# GSTA5, Glutathione S-transferase A5 in Homo sapiens

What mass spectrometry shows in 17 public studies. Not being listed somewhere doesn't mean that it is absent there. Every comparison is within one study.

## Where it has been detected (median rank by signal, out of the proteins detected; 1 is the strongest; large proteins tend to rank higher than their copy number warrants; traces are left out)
pancreatic cancer cells — rank 910 of 6300 (1 study)
LP-1 cells — rank 2300 of 8100 (1 study)
OPM-2 cells — rank 2500 of 8100 (1 study)
3D bone model — rank 2200 of 3300 (1 study)
Merkel cell carcinoma xenograft tumor (Homo sapiens with Mus musculus) — rank 4200 of 11000 (1 study)
CD4+CCR6+ T cells — rank 3400 of 5000 (1 study)
blood outgrowth endothelial cells — rank 4600 of 8300 (1 study)
cardiac endothelial cells — rank 5200 of 8400 (1 study)
SEM cells — rank 5300 of 8100 (1 study)
liver endothelial cells — rank 5600 of 8400 (1 study)
kidney endothelial cells — rank 5900 of 8500 (1 study)

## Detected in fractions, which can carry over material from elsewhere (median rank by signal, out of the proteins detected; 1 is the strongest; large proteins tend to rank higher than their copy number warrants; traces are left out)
MRC-5 cells, extracellular vesicles — rank 98 of 860 (2 studies, 96 to 100)

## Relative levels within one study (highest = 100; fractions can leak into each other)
liver cancer cell lines 100, haematopoietic and lymphoid cancer cell lines 13, bone cancer cell lines 7, soft tissue cancer cell lines 6, down to thyroid cancer cells 3
fractions of MDA-MB-231 cells: small extracellular vesicles 100, large extracellular vesicles 59, motile vesicles 8

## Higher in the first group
decellularized extracellular matrix deposited by iPSC-derived cardiac fibroblasts | pro-fibrotic conditions (no bFGF, higher seeding density) vs control (bFGF) | 4.2-fold (n=3)
human MDA-MB-231 triple-negative breast cancer cells | cisplatin-resistant vs cisplatin-sensitive | 2.1-fold (n=3)
human MDA-MB-231 triple-negative breast cancer cells | cisplatin-resistant vs cisplatin-sensitive | 1.6-fold (n=3)
human SW1222 colorectal cancer cells | hypoxia vs normoxia, both at pH 6.4 | 2.1-fold (n=3)
human SW1222 colorectal cancer cells | acidic pH 6.4 vs pH 7.4, both in hypoxia | 1.8-fold (n=3)

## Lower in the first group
serum-free culture medium of human MDA-MB-231 breast cancer cells | palbociclib (7 days) vs DMSO | 1.8-fold (n=3)

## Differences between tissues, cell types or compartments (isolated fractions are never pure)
extracellular vesicles from human MDA-MB-231 breast cancer cells | MoVes vs small EVs | 12-fold lower (n=3)

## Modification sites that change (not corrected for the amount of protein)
K84 acetylation (Q7RTV2): human JJN3 multiple myeloma cells | KANSL2 knockout vs wild type | 1.5-fold lower (n=4)